# Myosin-binding protein H (Mybph) in Mus musculus

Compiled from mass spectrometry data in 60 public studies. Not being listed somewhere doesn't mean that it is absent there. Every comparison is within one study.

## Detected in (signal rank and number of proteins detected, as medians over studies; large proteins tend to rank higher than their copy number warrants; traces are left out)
  quadriceps muscle: no. 76 of 3100 (3 studies, 68 to 140)
  muscle: no. 89 of 3500 (3 studies, 62 to 110)
  triceps brachii muscle: no. 83 of 2000 (1 study)
  gastrocnemius muscle: no. 120 of 2300 (8 studies, middle half 88 to 150)
  rectus femoris muscle: no. 160 of 2700 (1 study)
  skeletal muscle: no. 170 of 2800 (15 studies, middle half 110 to 300)
  tibialis anterior muscle: no. 180 of 1900 (4 studies, 120 to 240)
  extensor digitorum longus muscle: no. 280 of 3400 (2 studies, 210 to 360)
  flexor digitorum brevis muscle: no. 240 of 1700 (1 study)
  C2C12 myotubes: no. 400 of 3700 (4 studies, 180 to 870)
  diaphragm: no. 770 of 6100 (1 study)
  muscle stem cells: no. 1500 of 6900 (1 study)
  soleus muscle: no. 1300 of 4200 (5 studies, 520 to 3000)
  primary myoblasts: no. 1500 of 5000 (2 studies)
  sciatic nerve: no. 1800 of 6400 (3 studies, 1700 to 4500)
  back skin: no. 1600 of 3600 (1 study)
  tail tendon: no. 1300 of 2300 (1 study)
  peripheral nerve: no. 1800 of 2900 (1 study)
  forepaw: no. 2200 of 3500 (1 study)
  adipose tissue: no. 4400 of 6500 (1 study)

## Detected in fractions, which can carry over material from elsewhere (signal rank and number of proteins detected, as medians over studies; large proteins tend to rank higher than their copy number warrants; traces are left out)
  skeletal muscle, insoluble fraction: no. 54 of 1800 (1 study)
  skeletal muscle, myofibrillar fraction: no. 52 of 1100 (1 study)
  skeletal muscle, soluble fraction: no. 350 of 3100 (1 study)
  skeletal muscle, cytosol: no. 340 of 1500 (1 study)
  gastrocnemius muscle, soluble fraction: no. 780 of 4300 (1 study)

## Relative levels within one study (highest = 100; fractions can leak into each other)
  skeletal muscle 100

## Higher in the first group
  ERK inhibitor (24 h) vs DMSO, in primary myoblasts isolated from mouse gastrocnemius muscle and expanded in culture: 21x (n=3)
  anti-IL-17RA antibody vs vehicle gel, both with imiquimod, in back skin of adult mice: 1.5x (n=6)

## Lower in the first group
  voluntary wheel running vs sedentary, female mice at ZT4, in biceps femoris muscle of young mice: 1.5x (n=3)
  sorafenib vs DMSO, in C2C12 mouse myotubes: 2.4x (n=3)
  RDEB vs wild type, 10 weeks old, in forepaws of mice: 8.4x (n=3)
  COX10 knockout vs wild type, in gastrocnemius muscle of adult male mice: 2.6x (n=3)
  old vs young mice, both on ad libitum diet, in skeletal muscle of mice: 1.4x (n=3)
  CAG-TFAM overexpression vs control, in skeletal muscle of C57BL/6N mice: 3.3x (n=4)
  imiquimod with vehicle gel vs vehicle gel only, in back skin of adult mice: 2x (n=6)

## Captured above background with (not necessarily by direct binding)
  VGLL3-Flag pull-down vs empty vector control, differentiated myotubes, in anti-FLAG pull-downs from mouse C2C12 myotubes differentiated for 72 h and transduced with retrovirus: 2.2x (n=3)
  FLNc d18-21 pull-down vs FLNc d1-3 pull-down, in pull-downs with recombinant human FLNc domains from lysates of differentiated mouse C2 myotubes: 130x (n=5)

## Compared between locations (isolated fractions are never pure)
  type IIb vs type I fibers, in myosin-heavy-chain-immunolabeled, laser-microdissected skeletal muscle fibers from soleus and tibialis anterior of wild-type mice: 2.2x higher (n=15)
  type IIx vs type IIb fibers, in myosin-heavy-chain-immunolabeled, laser-microdissected skeletal muscle fibers from soleus and tibialis anterior of wild-type mice: 1.9x lower (n=13)